== CDH11 Cadherin-11 in Homo sapiens (entries 1 to 154 of 309) ==

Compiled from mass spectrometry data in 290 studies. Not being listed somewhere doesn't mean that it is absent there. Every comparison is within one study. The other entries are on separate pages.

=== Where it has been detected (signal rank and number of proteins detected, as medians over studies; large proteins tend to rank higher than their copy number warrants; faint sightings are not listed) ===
amniotic fluid; rank 160 of 1700 (2 studies, 130 to 200)
osteoblasts; rank 520 of 7100 (1 study)
urine; rank 220 of 990 (12 studies, middle half 160 to 370)
H460 cells; rank 390 of 3000 (1 study)
kidney organoids; rank 460 of 3500 (1 study)
RH36 cells; rank 510 of 4300 (1 study)
3D bone model; rank 520 of 3300 (1 study)
TIG-3 cells; rank 880 of 6700 (1 study)
HFFF2 cells; rank 910 of 6700 (1 study)
valve interstitial cells; rank 1100 of 7600 (1 study)
bone marrow mesenchymal stem cells; rank 1000 of 7100 (1 study)
pancreatic β-like cell spheroids; rank 670 of 2400 (1 study)
MRC-5 cells; rank 1100 of 5900 (1 study)
osteosarcoma cells; rank 1200 of 7100 (1 study)
cerebrospinal fluid; rank 480 of 1000 (14 studies, middle half 450 to 750)
soleus muscle; rank 1200 of 5800 (1 study)
foreskin fibroblasts; rank 1300 of 7200 (1 study)
HFFF-TERT fibroblasts (Homo sapiens with human cytomegalovirus); rank 1200 of 5800 (1 study)
mesangial cells; rank 1300 of 6800 (1 study)
follicular fluid; rank 530 of 980 (1 study)
lentoid bodies; rank 1700 of 8700 (1 study)
fibroblasts (Homo sapiens with Murine respirovirus); rank 1600 of 7300 (1 study)
BT-549 cells; rank 1600 of 7200 (2 studies, 1500 to 1700)
fibroblasts (Homo sapiens with Human betaherpesvirus 5); rank 1600 of 6900 (1 study)
meningioma; rank 630 of 1100 (1 study)
coronary artery smooth muscle cells; rank 1200 of 3800 (1 study)
prostate cancer cells; rank 910 of 2000 (1 study)
decidua; rank 890 of 1900 (1 study)
MRC-5 cells (Homo sapiens with Simian adenovirus Y25 with Severe acute respiratory syndrome coronavirus 2); rank 1600 of 5900 (1 study)
bone marrow mesenchymal stromal cells; rank 1400 of 4800 (2 studies, 670 to 2200)
iPSC-derived astrocytes (Homo sapiens with JC polyomavirus); rank 1900 of 7600 (1 study)
cardiac fibroblasts; rank 1400 of 3900 (1 study)
synovial fibroblasts; rank 1400 of 4100 (2 studies, 530 to 2400)
thyroid gland; rank 1500 of 4000 (1 study)
H226 cells; rank 1300 of 3100 (1 study)
fibroblasts; rank 1900 of 6800 (5 studies, 800 to 2800)
iPSC-derived cardioids; rank 1600 of 4600 (1 study)
bone marrow stromal cells; rank 1300 of 2800 (2 studies, 860 to 1700)
carotid atherosclerotic plaque; rank 1600 of 4400 (1 study)
dermal fibroblasts; rank 1800 of 5700 (8 studies, middle half 1600 to 2300)
U251 cells; rank 1600 of 4500 (2 studies, 1600 to 1700)
pericytes (Homo sapiens with Severe acute respiratory syndrome coronavirus 2); rank 2000 of 6500 (1 study)
SW1990 cells; rank 2100 of 7000 (1 study)
carotid artery; rank 1200 of 2200 (1 study)
HFF-1 cells; rank 1900 of 5400 (3 studies, 1300 to 2000)
Ewing sarcoma cells; rank 2300 of 7300 (1 study)
pancreatic tumor; rank 2400 of 8200 (2 studies, 1800 to 3100)
adipose-derived stem cells; rank 1500 of 3100 (1 study)
giant cell tumor of bone cells; rank 2300 of 7000 (1 study)
ARPE-19 cells; rank 2500 of 8300 (1 study)
HFFF-TERT fibroblasts (Homo sapiens with Vaccinia virus); rank 2300 of 6900 (2 studies, 1300 to 3300)
choroid plexus organoids; rank 2200 of 6300 (1 study)
pericytes (Homo sapiens with Human immunodeficiency virus 1 with Severe acute respiratory syndrome coronavirus 2); rank 2200 of 6500 (1 study)
midbrain organoids; rank 2200 of 6300 (1 study)
Ewing sarcoma xenograft tumors (Homo sapiens with Mus musculus); rank 2200 of 5600 (1 study)
HFFF-TERT fibroblasts; rank 2400 of 6900 (2 studies, 1200 to 3600)
pancreatic tumor stroma; rank 1300 of 1900 (1 study)
skin fibroblasts; rank 1900 of 4100 (9 studies, middle half 1700 to 2000)
pancreatic stroma; rank 2200 of 5300 (1 study)
WI-38 cells; rank 1500 of 2500 (1 study)
breast; rank 2600 of 7300 (1 study)
infrarenal aorta; rank 1500 of 2300 (1 study)
dental pulp stem cells; rank 2000 of 4400 (1 study)
D283 Med cells; rank 3000 of 9600 (1 study)
skeletal muscle fibers; rank 1800 of 3200 (1 study)
pericytes; rank 2500 of 6500 (1 study)
MDA-MB-231 cells; rank 2400 of 5700 (9 studies, middle half 2000 to 2900)
fibroblastic foci; rank 1600 of 2700 (1 study)
HFF-1 cells (Homo sapiens with Human betaherpesvirus 5); rank 2300 of 5100 (1 study)
nasal mucosa; rank 2000 of 4000 (1 study)
olfactory mucosa; rank 1900 of 3300 (1 study)
myotubes; rank 2300 of 4800 (1 study)
kidney tubulointerstitium; rank 2700 of 6800 (1 study)
A673 cells; rank 2600 of 5900 (2 studies, 2000 to 3100)
Tig120 fibroblasts; rank 2000 of 3500 (1 study)
PC-3 cells; rank 2700 of 6400 (7 studies, 2100 to 3900)
RD cells; rank 3000 of 7700 (2 studies, 1900 to 4100)
glioblastoma cells; rank 2900 of 7200 (3 studies, 1600 to 4800)
HUVEC; rank 3200 of 8500 (3 studies, 3000 to 3900)
femoral artery; rank 2100 of 3600 (1 study)
granulosa cells; rank 2400 of 4600 (3 studies, 2000 to 3200)
muscle-tendon tissue; rank 1900 of 3000 (1 study)
aortic valve; rank 2200 of 3800 (1 study)
prefrontal cortex; rank 3300 of 8500 (1 study)
mesenchymal stem cells; rank 2800 of 6300 (1 study)
HFFF-TERT fibroblasts (Homo sapiens with Human betaherpesvirus 5); rank 3000 of 7000 (2 studies, 1200 to 4800)
BJ-5ta cells; rank 2900 of 6400 (1 study)
synovial membrane; rank 3100 of 7000 (1 study)
HT-1080 cells; rank 3400 of 8500 (2 studies, 2500 to 4400)
cardiac organoids; rank 2700 of 5100 (2 studies, 1800 to 3500)
pleura; rank 2800 of 5500 (1 study)
Hs 578T cells; rank 2800 of 5600 (2 studies, 2700 to 3000)
bone marrow mesenchymal progenitor cells; rank 2200 of 3500 (1 study)
cerebral organoids; rank 3300 of 7500 (3 studies, 2500 to 4200)
CA1 region of hippocampus; rank 2800 of 5300 (1 study)
aortic endothelial cells; rank 3600 of 8600 (1 study)
hepatic stellate cells; rank 3100 of 6400 (1 study)
embryonic stem cells; rank 3700 of 9000 (1 study)
thoracic aorta; rank 3200 of 6800 (1 study)
kidney; rank 3100 of 6400 (1 study)
1BR3-hTERT cells; rank 3400 of 7400 (1 study)
KYSE-270 cells; rank 3600 of 8300 (1 study)
hippocampus; rank 2800 of 5000 (2 studies, 2800 to 2900)
brain organoids (Homo sapiens with Oropouche virus); rank 2900 of 5200 (1 study)
CD4+CCR6+ T cells; rank 2900 of 5000 (1 study)
cortical organoids; rank 3200 of 6100 (1 study)
lung tumor; rank 3000 of 5300 (2 studies, 2000 to 4000)
blood outgrowth endothelial cells; rank 3800 of 8300 (1 study)
iPSC-derived neural cells; rank 3800 of 8300 (1 study)
KGN cells; rank 2800 of 4600 (2 studies, 2700 to 3000)
bone marrow stromal stem cells; rank 2600 of 3700 (1 study)
iPSC-derived macrophages; rank 4100 of 9100 (1 study)
astrocytes (Homo sapiens with Human immunodeficiency virus 1 with Severe acute respiratory syndrome coronavirus 2); rank 3200 of 5600 (1 study)
cerebral cortex; rank 3200 of 5600 (3 studies, 2900 to 3700)
oral squamous cell carcinoma; rank 2900 of 4600 (1 study)
tumor; rank 3500 of 6200 (1 study)
bile duct; rank 3000 of 4600 (1 study)
skin; rank 3200 of 5200 (3 studies, 280 to 3700)
HFFF2 cells (Homo sapiens with Human betaherpesvirus 5); rank 3700 of 6800 (1 study)
temporal artery; rank 2900 of 4200 (1 study)
perirhinal cortex; rank 3200 of 4900 (1 study)
temporal cortex; rank 3300 of 5300 (1 study)
iPSC-derived astrocytes; rank 3700 of 6800 (4 studies, 2400 to 4400)
IMR-90 cells; rank 3900 of 7500 (1 study)
liver; rank 3100 of 4600 (1 study)
SK-N-SH cells (Homo sapiens with Severe acute respiratory syndrome coronavirus 2); rank 3100 of 4600 (1 study)
A-498 cells; rank 4000 of 7400 (1 study)
iPSC-derived cardiomyocytes; rank 3800 of 6500 (3 studies, 2000 to 6200)
brain; rank 3600 of 5700 (2 studies, 3400 to 3700)
DKFZ-BT66 cells; rank 3600 of 5700 (1 study)
entorhinal cortex; rank 3300 of 4800 (1 study)
COR-L24 cells; rank 4400 of 8500 (1 study)
ovarian tumor; rank 4100 of 7300 (3 studies, 3500 to 6200)
cultured adipocytes; rank 3700 of 6000 (1 study)
astrocytes; rank 3600 of 5600 (1 study)
metastatic pancreatic ductal adenocarcinoma tumor; rank 4000 of 7000 (1 study)
head and neck squamous cell carcinoma tumor; rank 4600 of 9200 (1 study)
colorectal tumor; rank 4800 of 10000 (1 study)
astrocytes (Homo sapiens with Severe acute respiratory syndrome coronavirus 2); rank 3600 of 5600 (1 study)
telencephalic organoids; rank 3700 of 5900 (1 study)
MFM223 and MDA-MB-231 cells; rank 4100 of 6900 (1 study)
lung; rank 4700 of 8800 (3 studies, 2700 to 5500)
liver endothelial cells; rank 4700 of 8400 (1 study)
DAOY cells; rank 4300 of 7000 (1 study)
kidney tubular epithelial cells; rank 4900 of 9200 (1 study)
iPSC-derived cardiac cells; rank 4200 of 6800 (1 study)
transplanted colon organoids; rank 4200 of 6700 (1 study)
embryoid bodies; rank 4400 of 7200 (1 study)
LPS141 cells; rank 4300 of 6600 (1 study)
SH-SY5Y cells; rank 5200 of 9400 (5 studies, 3800 to 6000)
endothelial colony forming cells; rank 4900 of 8300 (1 study)
NCI-H2030 cells; rank 4400 of 6200 (1 study)
iPSC-derived neurons; rank 4600 of 6600 (1 study)
cardiac endothelial cells; rank 5200 of 8400 (1 study)